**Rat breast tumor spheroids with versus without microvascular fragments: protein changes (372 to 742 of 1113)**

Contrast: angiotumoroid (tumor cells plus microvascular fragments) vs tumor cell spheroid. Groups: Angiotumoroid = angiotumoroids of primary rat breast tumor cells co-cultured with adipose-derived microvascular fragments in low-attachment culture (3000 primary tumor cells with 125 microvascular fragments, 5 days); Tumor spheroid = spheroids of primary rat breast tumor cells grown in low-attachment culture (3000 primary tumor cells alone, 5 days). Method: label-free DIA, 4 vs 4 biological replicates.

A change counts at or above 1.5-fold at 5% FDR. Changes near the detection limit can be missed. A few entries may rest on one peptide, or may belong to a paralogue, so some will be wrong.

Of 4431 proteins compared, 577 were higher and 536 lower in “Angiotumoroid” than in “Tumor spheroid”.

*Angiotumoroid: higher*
gene,protein_name,fold,replicates_agreeing
Ccdc90b,"Coiled-coil domain-containing protein 90B, mitochondrial",2.3-fold,4/4
Manbal,Mannosidase beta like,2.3-fold,4/4
Acadl,"Long-chain specific acyl-CoA dehydrogenase, mitochondrial",2.3-fold,4/4
Oga,Protein O-GlcNAcase,2.3-fold,4/4
Sec61a2,SEC61 translocon subunit alpha 2,2.3-fold,4/4
Prkar2b,cAMP-dependent protein kinase type II-beta regulatory subunit,2.3-fold,4/4
Jagn1,Protein jagunal homolog 1,2.3-fold,4/4
Phb1,Prohibitin 1,2.3-fold,4/4
Gclc,Glutamate--cysteine ligase catalytic subunit,2.3-fold,4/4
Atp11a,Phospholipid-transporting ATPase,2.3-fold,4/4
Slc4a2,Anion exchange protein 2,2.3-fold,4/4
Pnpla6,Patatin-like phospholipase domain containing 6,2.3-fold,4/4
Hk2,Hexokinase-2,2.3-fold,4/4
Hspa5,Endoplasmic reticulum chaperone BiP,2.3-fold,4/4
Asl,Argininosuccinate lyase,2.3-fold,4/4
Cd47,Leukocyte surface antigen CD47,2.2-fold,4/4
Flnb,Filamin B,2.2-fold,4/4
Ada,Adenosine deaminase,2.2-fold,4/4
Naxd,ATP-dependent (S)-NAD(P)H-hydrate dehydratase,2.2-fold,4/4
Ly96,Lymphocyte antigen 96,2.2-fold,4/4
Slc25a22,Mitochondrial glutamate carrier 1,2.2-fold,4/4
Chchd4,Mitochondrial intermembrane space import and assembly protein 40,2.2-fold,4/4
Rras,Ras-related protein R-Ras,2.2-fold,4/4
Slc35b1,Solute carrier family 35 member B1,2.2-fold,4/4
Cyb5b,Cytochrome b5 type B,2.2-fold,4/4
Rab8b,Ras-related protein Rab-8B,2.2-fold,4/4
Pdia4,Protein disulfide-isomerase A4,2.2-fold,4/4
Npm1,Nucleophosmin,2.2-fold,4/4
Ormdl2,ORM1-like protein,2.2-fold,4/4
Slc25a20,Mitochondrial carnitine/acylcarnitine carrier protein,2.2-fold,4/4
Sfxn3,Sideroflexin-3,2.2-fold,4/4
Spcs1,Signal peptidase complex subunit 1,2.2-fold,4/4
Mlycd,"Malonyl-CoA decarboxylase, mitochondrial",2.2-fold,4/4
Slc25a24,Solute carrier family 25 member 24,2.2-fold,4/4
Nadk,NAD(+) kinase,2.1-fold,3/3
Nptn,Neuroplastin,2.1-fold,4/4
Tcirg1,V-type proton ATPase subunit a,2.1-fold,4/4
Bcl2l11,Bcl-2-like protein 11,2.1-fold,4/4
Arln,Sarcoplasmic/endoplasmic reticulum calcium ATPase regulator ARLN,2.1-fold,4/4
Apaf1,Apoptotic protease-activating factor 1,2.1-fold,4/4
Spcs3,Signal peptidase complex subunit 3,2.1-fold,4/4
Atp2a2,Sarcoplasmic/endoplasmic reticulum calcium ATPase 2,2.1-fold,4/4
Hdac1,Histone deacetylase 1,2.1-fold,4/4
Abhd4,"Abhydrolase domain containing 4, N-acyl phospholipase B",2.1-fold,4/4
Itgb1,Integrin beta-1,2.1-fold,4/4
Tmtc3,dolichyl-phosphate-mannose--protein mannosyltransferase,2.1-fold,4/4
Ptgr3,"Zinc binding alcohol dehydrogenase, domain containing 2",2.1-fold,4/4
Sco1,Synthesis of cytochrome C oxidase 1,2.1-fold,4/4
Ebag9,Receptor-binding cancer antigen expressed on SiSo cells,2.1-fold,3/3
Tomm20,Mitochondrial import receptor subunit TOM20 homolog,2.1-fold,4/4
Samm50,Sorting and assembly machinery component 50 homolog,2.1-fold,4/4
Cmc4,Uncharacterized protein,2.1-fold,4/4
Rmdn2,Regulator of microtubule dynamics protein 2,2.1-fold,4/4
Slc20a1,Sodium-dependent phosphate transporter 1,2.1-fold,4/4
Ahcyl1,S-adenosylhomocysteine hydrolase-like protein 1,2.1-fold,4/4
Hmox1,Heme oxygenase 1,2.1-fold,4/4
Ddr2,receptor protein-tyrosine kinase,2.1-fold,4/4
Vdac2,Non-selective voltage-gated ion channel VDAC2,2.1-fold,4/4
Hnrnpdl,Heterogeneous nuclear ribonucleoprotein D-like,2.1-fold,4/4
Tspo,Translocator protein,2.1-fold,4/4
Ehd1,EH domain-containing protein 1,2.1-fold,4/4
Tmem256,Transmembrane protein 256,2.1-fold,4/4
Itga3,Integrin alpha 3 variant A,2.1-fold,4/4
Ssr1,Translocon-associated protein subunit alpha,2-fold,4/4
Faf2,FAS-associated factor 2,2-fold,4/4
Aldh1l2,10-formyltetrahydrofolate dehydrogenase,2-fold,4/4
Fahd1,"Oxaloacetate tautomerase FAHD1, mitochondrial",2-fold,4/4
Scamp4,Secretory carrier-associated membrane protein 4,2-fold,4/4
Cd59,CD59 glycoprotein,2-fold,4/4
Mboat7,Membrane bound O-acyltransferase domain containing 7-like 1,2-fold,4/4
Cd9,CD9 antigen,2-fold,4/4
Tmem126a,Transmembrane protein 126A,2-fold,4/4
Card19,"Caspase recruitment domain family, member 19",2-fold,4/4
Gbp7,"Similar to guanylate binding protein family, member 6",2-fold,4/4
Txnrd2,"Thioredoxin reductase 2, mitochondrial",2-fold,4/4
Dynlt1,Dynein light chain Tctex-type 1,2-fold,4/4
Selenbp1,Methanethiol oxidase,2-fold,4/4
Mettl7a,Methyltransferase like 7A,2-fold,4/4
Hmga1,High mobility group protein HMG-I/HMG-Y,2-fold,4/4
Rab5if,RAB5 interacting factor,2-fold,4/4
Tmem30a,Cell cycle control protein 50A,2-fold,4/4
Hsph1,Heat shock protein 105 kDa,2-fold,4/4
Ctsf,Cathepsin F,2-fold,4/4
Sh3bgrl2,SH3 domain-binding glutamic acid-rich-like protein,2-fold,4/4
Slc39a6,Zinc transporter ZIP6,2-fold,4/4
Stxbp2,Syntaxin-binding protein 2,2-fold,4/4
Rab5a,Ras-related protein Rab-5A,2-fold,4/4
Pip4p1,"Type 1 phosphatidylinositol 4,5-bisphosphate 4-phosphatase",2-fold,4/4
Lmbrd2,LMBR1 domain containing 2,2-fold,4/4
Zmpste24,CAAX prenyl protease,2-fold,4/4
Pex14,Peroxisomal membrane protein PEX14,2-fold,4/4
Ndrg1,Protein NDRG1,2-fold,4/4
Sec11a,Signal peptidase complex catalytic subunit SEC11A,1.9-fold,4/4
Elovl1,Elongation of very long chain fatty acids protein 1,1.9-fold,4/4
Slc7a5,Large neutral amino acids transporter small subunit 1,1.9-fold,4/4
Atp8a1,Phospholipid-transporting ATPase,1.9-fold,4/4
Hnrnpul2,Heterogeneous nuclear ribonucleoprotein U-like 2,1.9-fold,4/4
Sntb1,"Syntrophin, beta 1",1.9-fold,4/4
Efhd2,EF-hand domain-containing protein D2,1.9-fold,4/4
Ptges2,Prostaglandin E synthase 2,1.9-fold,4/4
Sec23ip,SEC23 interacting protein,1.9-fold,4/4
Atp2b1,Plasma membrane calcium-transporting ATPase 1,1.9-fold,4/4
Hibadh,"3-hydroxyisobutyrate dehydrogenase, mitochondrial",1.9-fold,4/4
Macrod1,ADP-ribose glycohydrolase MACROD1,1.9-fold,4/4
Plgrkt,Plasminogen receptor (KT),1.9-fold,4/4
Bet1,BET1 homolog,1.9-fold,4/4
Hsp90b1,Endoplasmin,1.9-fold,4/4
Decr1,"2,4-dienoyl-CoA reductase [(3E)-enoyl-CoA-producing], mitochondrial",1.9-fold,4/4
Txnrd1,"Thioredoxin reductase 1, cytoplasmic",1.9-fold,4/4
C1qbp,"Complement component 1 Q subcomponent-binding protein, mitochondrial",1.9-fold,4/4
Aacs,Acetoacetyl-CoA synthetase,1.9-fold,4/4
Sf3b1,"Splicing factor 3b, subunit 1",1.9-fold,4/4
Mlst8,Target of rapamycin complex subunit LST8,1.9-fold,3/3
Golt1b,Golgi transport 1B,1.9-fold,4/4
Sypl1,Synaptophysin-like 1,1.9-fold,4/4
Shfl,Shiftless antiviral inhibitor of ribosomal frameshifting protein homolog,1.9-fold,4/4
Gpx4,Phospholipid hydroperoxide glutathione peroxidase,1.9-fold,4/4
Creld2,Protein disulfide isomerase Creld2,1.9-fold,4/4
Tmem245,Transmembrane protein 245,1.9-fold,4/4
Spcs2,Signal peptidase complex subunit 2,1.9-fold,4/4
Magt1,Dolichyl-diphosphooligosaccharide--protein glycosyltransferase subunit MAGT1,1.9-fold,4/4
Grpel1,"GrpE protein homolog 1, mitochondrial",1.9-fold,4/4
Mycbp,Myc binding protein,1.9-fold,4/4
Hspa9,"Stress-70 protein, mitochondrial",1.9-fold,4/4
Clcn7,H(+)/Cl(-) exchange transporter 7,1.9-fold,4/4
Cd2bp2,Cd2 (cytoplasmic tail) binding protein 2,1.9-fold,4/4
Acot9,Acyl-CoA thioesterase 9,1.9-fold,4/4
Abhd11,Abhydrolase domain containing 11,1.9-fold,4/4
Hint2,Histidine triad nucleotide binding protein 2,1.9-fold,4/4
Itpr3,"Inositol 1,4,5-trisphosphate-gated calcium channel ITPR3",1.9-fold,4/4
Pnpla8,Calcium-independent phospholipase A2-gamma,1.9-fold,4/4
Sf3b2,"Splicing factor 3b, subunit 2",1.9-fold,4/4
Mta2,"Metastasis associated 1 family, member 2",1.9-fold,4/4
Timm10b,Mitochondrial import inner membrane translocase subunit Tim10 B,1.9-fold,4/4
Vdac1,Non-selective voltage-gated ion channel VDAC1,1.9-fold,4/4
Manba,Beta-mannosidase,1.9-fold,4/4
Ggcx,Vitamin K-dependent gamma-carboxylase,1.9-fold,4/4
Armcx3,Armadillo repeat-containing X-linked protein 3,1.9-fold,4/4
Ociad1,OCIA domain-containing protein 1,1.9-fold,4/4
Cd1d,Antigen-presenting glycoprotein CD1d,1.9-fold,4/4
Iqgap1,IQ motif containing GTPase activating protein 1,1.8-fold,4/4
Lactb,"Lactamase, beta",1.8-fold,4/4
Glipr2,GLI pathogenesis-related 2,1.8-fold,4/4
Dnajc11,DnaJ heat shock protein family (Hsp40) member C11,1.8-fold,4/4
Tmem192,Transmembrane protein 192,1.8-fold,4/4
Pc,"Pyruvate carboxylase, mitochondrial",1.8-fold,4/4
Aldh3a2,Aldehyde dehydrogenase family 3 member A2,1.8-fold,4/4
Afdn,Afadin,1.8-fold,4/4
Htra2,HtrA serine peptidase 2,1.8-fold,4/4
Slc7a1,High affinity cationic amino acid transporter 1,1.8-fold,4/4
Mov10,RNA helicase,1.8-fold,4/4
Tmem230,Transmembrane protein 230,1.8-fold,4/4
Timm22,Mitochondrial import inner membrane translocase subunit Tim22,1.8-fold,4/4
Tmed4,Transmembrane p24 trafficking protein 4,1.8-fold,4/4
Mtx2,Metaxin 2,1.8-fold,4/4
Pdia6,Protein disulfide-isomerase A6,1.8-fold,4/4
Arl8b,ADP-ribosylation factor-like protein 8B,1.8-fold,4/4
Adam17,Disintegrin and metalloproteinase domain-containing protein 17,1.8-fold,4/4
Nnt,proton-translocating NAD(P)(+) transhydrogenase,1.8-fold,4/4
Hagh,"Hydroxyacylglutathione hydrolase, mitochondrial",1.8-fold,4/4
Chchd3,Coiled-coil-helix-coiled-coil-helix domain containing 3,1.8-fold,4/4
Pi4k2a,Phosphatidylinositol 4-kinase type 2-alpha,1.8-fold,4/4
Ugdh,UDP-glucose 6-dehydrogenase,1.8-fold,4/4
Hsdl1,Inactive hydroxysteroid dehydrogenase-like protein 1,1.8-fold,4/4
Prkcd,Protein kinase C delta type,1.8-fold,4/4
Tmsb4x,Thymosin beta-4,1.8-fold,4/4
Tmed5,Transmembrane emp24 domain-containing protein 5,1.8-fold,4/4
Dbt,Dihydrolipoamide acetyltransferase component of pyruvate dehydrogenase complex,1.8-fold,4/4
Creld1,Protein disulfide isomerase Creld1,1.8-fold,4/4
Nceh1,Neutral cholesterol ester hydrolase 1,1.8-fold,4/4
Klc2,Kinesin light chain,1.8-fold,4/4
Uchl1,Ubiquitin carboxyl-terminal hydrolase isozyme L1,1.8-fold,4/4
Wasf2,Wiskott-Aldrich syndrome protein family member,1.8-fold,4/4
Sart3,"Spliceosome associated factor 3, U4/U6 recycling protein",1.8-fold,4/4
Tnfaip8,TNF alpha induced protein 8,1.8-fold,4/4
Stt3b,dolichyl-diphosphooligosaccharide--protein glycotransferase,1.8-fold,4/4
Farsb,Phenylalanine--tRNA ligase beta subunit,1.8-fold,4/4
Dync1li2,Cytoplasmic dynein 1 light intermediate chain 2,1.7-fold,4/4
Lnpep,Leucyl-cystinyl aminopeptidase,1.7-fold,4/4
Ptpn12,Tyrosine-protein phosphatase non-receptor type 12,1.7-fold,4/4
Hdlbp,Vigilin,1.7-fold,4/4
Frmd8,FERM domain-containing protein 8,1.7-fold,4/4
Acox3,Peroxisomal acyl-coenzyme A oxidase 3,1.7-fold,4/4
Cyfip1,Cytoplasmic FMR1-interacting protein,1.7-fold,4/4
Hadha,"Trifunctional enzyme subunit alpha, mitochondrial",1.7-fold,4/4

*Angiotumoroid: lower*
gene,protein,fold,replicates_agreeing
Camlg,Guided entry of tail-anchored proteins factor CAMLG,2.7-fold,3/3
Cand2,Cullin-associated NEDD8-dissociated protein 2,2.7-fold,4/4
Tagln3,Transgelin-3,2.7-fold,3/3
Lmo7,LIM domain 7,2.7-fold,4/4
Fkbp10,peptidylprolyl isomerase,2.7-fold,4/4
Lars2,leucine--tRNA ligase,2.7-fold,2/2
Mxra8,Matrix remodeling-associated protein 8,2.7-fold,4/4
Otulin,ubiquitinyl hydrolase 1,2.7-fold,4/4
Pcdhga5,"Protocadherin gamma subfamily A, 1",2.7-fold,4/4
Spp1,Osteopontin,2.7-fold,4/4
Nek7,Serine/threonine-protein kinase Nek7,2.6-fold,4/4
Nmd3,60S ribosomal export protein NMD3,2.6-fold,4/4
Thbs4,Thrombospondin-4,2.6-fold,4/4
Fstl1,Follistatin-related protein 1,2.6-fold,4/4
Shmt1,Serine hydroxymethyltransferase,2.6-fold,4/4
Acsf2,"Medium-chain acyl-CoA ligase ACSF2, mitochondrial",2.6-fold,4/4
Xdh,Xanthine dehydrogenase/oxidase,2.6-fold,4/4
Sufu,Suppressor of fused homolog,2.6-fold,3/3
Rhob,Rho-related GTP-binding protein RhoB,2.6-fold,4/4
Spart,Spartin,2.6-fold,4/4
Ppfibp1,PPFIA binding protein 1,2.6-fold,4/4
Mest,Mesoderm-specific transcript homolog protein,2.6-fold,3/3
Rfc2,Replication factor C subunit 2,2.6-fold,2/2
Itgb5,Integrin beta,2.6-fold,4/4
Eps8,Epidermal growth factor receptor kinase substrate 8,2.6-fold,3/3
Cd276,CD276 antigen,2.6-fold,4/4
Mmp14,Matrix metalloproteinase-14,2.6-fold,4/4
Smurf1,E3 ubiquitin-protein ligase,2.6-fold,4/4
Nudt4,Diphosphoinositol polyphosphate phosphohydrolase 2,2.6-fold,3/3
Vcl,Vinculin,2.6-fold,4/4
Ndufa2,NADH dehydrogenase [ubiquinone] 1 alpha subcomplex subunit 2,2.6-fold,4/4
Vim,Vimentin,2.5-fold,4/4
Rpa1,Replication protein A subunit,2.5-fold,4/4
Nt5dc2,5'-nucleotidase domain-containing protein 2,2.5-fold,4/4
Lima1,LIM domain and actin-binding protein 1,2.5-fold,4/4
Brd9,Bromodomain containing 9,2.5-fold,3/3
Nccrp1,"NCCRP1, F-box associated domain containing",2.5-fold,2/2
Dab2,Disabled homolog 2,2.5-fold,4/4
Grk2,Beta-adrenergic receptor kinase 1,2.5-fold,2/2
Pofut2,GDP-fucose protein O-fucosyltransferase 2,2.5-fold,4/4
Dock4,Dedicator of cytokinesis 4,2.5-fold,3/3
Nedd4l,HECT-type E3 ubiquitin transferase,2.5-fold,4/4
Amy2,Pancreatic alpha-amylase,2.5-fold,3/3
Stk39,STE20/SPS1-related proline-alanine-rich protein kinase,2.5-fold,2/2
LOC108352207,60S ribosomal protein L35a,2.5-fold,4/4
Dut,Deoxyuridine 5'-triphosphate nucleotidohydrolase,2.5-fold,4/4
Grb10,Growth factor receptor-bound protein 10,2.5-fold,4/4
Eif2b4,Translation initiation factor eIF2B subunit delta,2.5-fold,4/4
Mcmbp,Mini-chromosome maintenance complex-binding protein,2.5-fold,2/2
Xxylt1,Xyloside xylosyltransferase 1,2.5-fold,4/4
Pml,PML nuclear body scaffold,2.5-fold,2/2
Igtp,Interferon gamma induced GTPase,2.4-fold,4/4
Steap3,Metalloreductase STEAP3,2.4-fold,3/3
Lgals3bp,Galectin-3-binding protein,2.4-fold,4/4
Serpine1,Plasminogen activator inhibitor 1,2.4-fold,4/4
Fndc3a,Fibronectin type III domain containing 3a,2.4-fold,4/4
Smim20,Small integral membrane protein 20,2.4-fold,3/3
Ripk3,Receptor-interacting serine/threonine-protein kinase 3,2.4-fold,4/4
Ndufa5,NADH dehydrogenase [ubiquinone] 1 alpha subcomplex subunit 5,2.4-fold,4/4
Lpp,Lipoma-preferred partner homolog,2.4-fold,4/4
Agl,Glycogen debranching enzyme,2.4-fold,3/3
Galnt7,N-acetylgalactosaminyltransferase 7,2.4-fold,4/4
Nedd4,E3 ubiquitin-protein ligase NEDD4,2.4-fold,4/4
Cdk4,Cyclin-dependent kinase 4,2.4-fold,4/4
Cox4i1,"Cytochrome c oxidase subunit 4 isoform 1, mitochondrial",2.4-fold,4/4
Pxdn,Peroxidasin,2.4-fold,4/4
Emilin1,Elastin microfibril interfacer 1,2.3-fold,2/2
Gpnmb,Transmembrane glycoprotein NMB,2.3-fold,4/4
Rai14,Ankycorbin,2.3-fold,4/4
Ubr7,Ubiquitin protein ligase E3 component n-recognin 7,2.3-fold,2/2
Mcl1,Induced myeloid leukemia cell differentiation protein Mcl-1 homolog,2.3-fold,4/4
Map3k20,Mitogen-activated protein kinase kinase kinase 20,2.3-fold,4/4
Stk38l,Serine/threonine kinase 38 like,2.3-fold,4/4
Sgcb,Beta-sarcoglycan,2.3-fold,4/4
Akap1,"A-kinase anchor protein 1, mitochondrial",2.3-fold,4/4
Hexb,Beta-hexosaminidase subunit beta,2.3-fold,4/4
Copz2,Coatomer subunit zeta,2.3-fold,4/4
Asrgl1,Isoaspartyl peptidase/L-asparaginase,2.3-fold,3/3
Sardh,"Sarcosine dehydrogenase, mitochondrial",2.2-fold,4/4
Fkbp9,Peptidyl-prolyl cis-trans isomerase FKBP9,2.2-fold,4/4
Mnda,Interferon activated gene 204,2.2-fold,4/4
Uchl5,Ubiquitin carboxyl-terminal hydrolase,2.2-fold,4/4
S100a4,Protein S100-A4,2.2-fold,4/4
Ptgfrn,Prostaglandin F2 receptor negative regulator,2.2-fold,4/4
Tpm1,Tropomyosin alpha-1 chain,2.2-fold,4/4
Prkar1a,cAMP-dependent protein kinase type I-alpha regulatory subunit,2.2-fold,4/4
Lrrc40,Leucine rich repeat containing 40,2.2-fold,4/4
Lrpap1,Alpha-2-macroglobulin receptor-associated protein,2.2-fold,4/4
Mpst,3-mercaptopyruvate sulfurtransferase,2.2-fold,4/4
Trpv2,Transient receptor potential cation channel subfamily V member 2,2.2-fold,4/4
Agap3,"ArfGAP with GTPase domain, ankyrin repeat and PH domain 3",2.2-fold,2/2
Tns1,Tensin 1,2.2-fold,4/4
Mtarc2,Mitochondrial amidoxime reducing component 2,2.2-fold,4/4
Cisd2,CDGSH iron-sulfur domain-containing protein 2,2.2-fold,4/4
Dffa,DNA fragmentation factor subunit alpha,2.2-fold,2/2
Eml4,EMAP like 4,2.2-fold,4/4
Bysl,Bystin,2.2-fold,2/2
Epn1,Epsin-1,2.2-fold,2/2
Bcat1,"Branched-chain-amino-acid aminotransferase, cytosolic",2.2-fold,4/4
Nudt3,Diphosphoinositol polyphosphate phosphohydrolase 1,2.2-fold,4/4
Vwa5a,von Willebrand factor A domain-containing protein 5A,2.2-fold,4/4
Ppp1r14b,Protein phosphatase 1 regulatory subunit 14B,2.2-fold,4/4
Plod3,Multifunctional procollagen lysine hydroxylase and glycosyltransferase LH3,2.2-fold,4/4
Tsen34,tRNA-splicing endonuclease subunit Sen34,2.2-fold,4/4
Dcx,Neuronal migration protein doublecortin,2.2-fold,4/4
Fn1,Fibronectin,2.2-fold,4/4
RGD1311744,Similar to RIKEN cDNA 5830475I06,2.2-fold,4/4
Map1a,Microtubule-associated protein 1A,2.2-fold,4/4
Ndrg3,Protein NDRG3,2.2-fold,2/2
Ergic1,Endoplasmic reticulum-Golgi intermediate compartment protein,2.1-fold,4/4
Parp12,"Poly (ADP-ribose) polymerase family, member 12",2.1-fold,3/3
Scfd2,Sec1 family domain containing 2,2.1-fold,4/4
Flnc,Filamin-C,2.1-fold,4/4
Gyg1,Glycogenin-1,2.1-fold,4/4
Aaas,Aladin WD repeat nucleoporin,2.1-fold,2/2
Pitpnc1,"Phosphatidylinositol transfer protein, cytoplasmic 1",2.1-fold,4/4
Plod1,"Procollagen-lysine,2-oxoglutarate 5-dioxygenase 1",2.1-fold,4/4
Mri1,Methylthioribose-1-phosphate isomerase,2.1-fold,4/4
Eogt,EGF domain-specific O-linked N-acetylglucosamine transferase,2.1-fold,2/2
Colgalt1,Collagen beta(1-O)galactosyltransferase 1,2.1-fold,4/4
Eif2b5,Translation initiation factor eIF2B subunit epsilon,2.1-fold,4/4
LOC680512,60S ribosomal protein L38,2.1-fold,4/4
Fhl2,Four and a half LIM domains protein 2,2.1-fold,4/4
Ston1,Stonin-1,2.1-fold,4/4
Tln2,Talin 2,2.1-fold,4/4
Hmgb2,High mobility group protein B2,2.1-fold,4/4
Erap1,Endoplasmic reticulum aminopeptidase 1,2.1-fold,4/4
Cdk6,Cyclin-dependent kinase 6,2.1-fold,3/3
Pxk,PX domain-containing protein kinase-like protein,2.1-fold,3/3
Fdx1,"Adrenodoxin, mitochondrial",2.1-fold,4/4
Cad,CAD protein,2.1-fold,4/4
Mydgf,Myeloid-derived growth factor,2.1-fold,4/4
Wdr91,WD repeat-containing protein 91,2.1-fold,4/4
Ppp6r2,"Protein phosphatase 6, regulatory subunit 2",2.1-fold,4/4
Pfkm,"ATP-dependent 6-phosphofructokinase, muscle type",2.1-fold,4/4
Ndufb5,"NADH dehydrogenase [ubiquinone] 1 beta subcomplex subunit 5, mitochondrial",2.1-fold,4/4
Mef2d,Myocyte-specific enhancer factor 2D,2.1-fold,2/2
Vrk1,VRK serine/threonine kinase 1,2.1-fold,4/4
Pkn1,Serine/threonine-protein kinase N1,2.1-fold,2/2
Chchd7,Coiled-coil-helix-coiled-coil-helix domain containing 7,2.1-fold,4/4
Sord,Sorbitol dehydrogenase,2.1-fold,4/4
Rgs3,Regulator of G-protein signaling 3,2.1-fold,4/4
Lgals1,Galectin-1,2-fold,4/4
Gsk3b,Glycogen synthase kinase-3 beta,2-fold,4/4
Osbpl8,Oxysterol-binding protein,2-fold,4/4
Akt1,RAC-alpha serine/threonine-protein kinase,2-fold,4/4
Gng5,Guanine nucleotide-binding protein G(I)/G(S)/G(O) subunit gamma-5,2-fold,3/3
Abce1,ATP binding cassette subfamily E member 1,2-fold,4/4
Rilpl1,RILP-like protein 1,2-fold,4/4
Alox15,Polyunsaturated fatty acid lipoxygenase ALOX15,2-fold,4/4
Dtd1,D-aminoacyl-tRNA deacylase,2-fold,4/4
Paics,Bifunctional phosphoribosylaminoimidazole carboxylase/phosphoribosylaminoimidazole succinocarboxamide synthetase,2-fold,4/4
Acadsb,"Short/branched chain specific acyl-CoA dehydrogenase, mitochondrial",2-fold,4/4
Fmr1nb,FMR1 neighbor,2-fold,3/3
Gmpr,GMP reductase 1,2-fold,4/4
Ipo11-ps1,Similar to importin 11,2-fold,3/3
Eml1,Echinoderm microtubule-associated protein-like 1,2-fold,4/4
Kyat1,Kynurenine--oxoglutarate transaminase 1,2-fold,4/4
Fnbp1,Formin-binding protein 1,2-fold,4/4
Camk2d,Calcium/calmodulin-dependent protein kinase type II subunit delta,2-fold,4/4
Ankmy2,Ankyrin repeat and MYND domain containing 2,2-fold,4/4
Tmed3,Transmembrane emp24 domain-containing protein 3,2-fold,4/4
Arhgap10,Rho GTPase activating protein 10,2-fold,4/4
Hexa,Beta-hexosaminidase subunit alpha,2-fold,4/4
Stx7,Syntaxin-7,2-fold,4/4
Dnajb4,DnaJ heat shock protein family (Hsp40) member B4,2-fold,4/4
Morf4l2,Mortality factor 4-like protein 2,2-fold,3/3
Naa20,"N(alpha)-acetyltransferase 20, NatB catalytic subunit",2-fold,4/4
Pin1,"Peptidylprolyl cis/trans isomerase, NIMA-interacting 1",2-fold,4/4
Emp3,Epithelial membrane protein 3,2-fold,3/3
Palm,Paralemmin-1,1.9-fold,4/4
Prkag1,5'-AMP-activated protein kinase subunit gamma-1,1.9-fold,4/4
S100a6,Protein S100-A6,1.9-fold,4/4
Anapc5,Anaphase-promoting complex subunit 5,1.9-fold,3/3
Rabepk,Rab9 effector protein with kelch motifs,1.9-fold,3/3
Sdf2,Stromal cell derived factor 2,1.9-fold,4/4
Rpa2,Replication protein A 32 kDa subunit,1.9-fold,4/4
Pacsin3,Protein kinase C and casein kinase substrate in neurons 3,1.9-fold,4/4
Cavin3,Caveolae-associated protein 3,1.9-fold,4/4
C2h1orf52,Similar to RIKEN cDNA 2410004B18,1.9-fold,4/4
Slc29a3,Equilibrative nucleoside transporter 3,1.9-fold,4/4
Mindy1,Ubiquitin carboxyl-terminal hydrolase MINDY-1,1.9-fold,4/4
Sh3pxd2b,SH3 and PX domains 2B,1.9-fold,4/4
Htatsf1,HIV-1 Tat specific factor 1,1.9-fold,4/4
Maged1,Melanoma-associated antigen D1,1.9-fold,4/4
Pus7,Pseudouridine synthase 7,1.9-fold,3/3